PUX7, Plant UBX domain-containing protein 7, Arabidopsis thaliana

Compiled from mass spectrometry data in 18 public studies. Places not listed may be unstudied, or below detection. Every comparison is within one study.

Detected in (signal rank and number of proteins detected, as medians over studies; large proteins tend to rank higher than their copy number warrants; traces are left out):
* root	no. 2700 of 6200 (4 studies, 2300 to 3000)
* seedling	no. 2600 of 5600 (8 studies, middle half 2500 to 3300)
* seed	no. 3300 of 7800 (1 study)
* whole plant	no. 4600 of 8500 (2 studies, 4200 to 4900)

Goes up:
* whole seedlings of Arabidopsis thaliana Col-0 grown 3 days in the dark; 72 h white light vs 0 h (etiolated): 1.6-fold (n=3)
* Arabidopsis thaliana Col-0 plants; nitrogen starvation vs control with nitrogen: 1.8-fold (n=4)

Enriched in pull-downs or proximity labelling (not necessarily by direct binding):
* pull-downs from leaves of four-week-old Arabidopsis thaliana plants 24 h after inoculation with Pseudomonas syringae pv. maculicola ES4326; K48-linked tetraubiquitin pull-down vs monoubiquitin: 4.6-fold (n=3)
* streptavidin pull-downs from roots of Arabidopsis thaliana seedlings fed biotin; CASP1-TurboID vs plasma membrane TurboID (SYP122): 5.8-fold (n=3)
* anti-FLAG immunoprecipitates from crosslinked nuclei of Arabidopsis thaliana seedlings; VRN1-FLAG line #37 IP vs IP in wild type without the transgene: 3.3-fold (n=2)

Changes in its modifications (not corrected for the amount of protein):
* K326 ubiquitination (K-ε-GG) (Q94JZ8): 10-day-old Arabidopsis thaliana seedlings; dexamethasone (10 µM, 6 h, VND7 induction) vs mock, in VND7-VP16-GR line: 2.2-fold higher (n=4)